glucan endo-1,3-beta-D-glucosidase (LOC_Os03g57880) in Oryza sativa

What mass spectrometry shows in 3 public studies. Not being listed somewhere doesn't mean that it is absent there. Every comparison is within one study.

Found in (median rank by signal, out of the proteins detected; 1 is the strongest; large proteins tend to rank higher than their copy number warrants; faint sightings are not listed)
• leaf (Oryza sativa with Magnaporthe oryzae) [#1000 of 2300 (1 study)]
• anther [#940 of 1600 (1 study)]

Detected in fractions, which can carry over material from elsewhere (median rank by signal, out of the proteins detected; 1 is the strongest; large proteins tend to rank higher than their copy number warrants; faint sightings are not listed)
• shoot, extracellular vesicles [#1000 of 3900 (1 study)]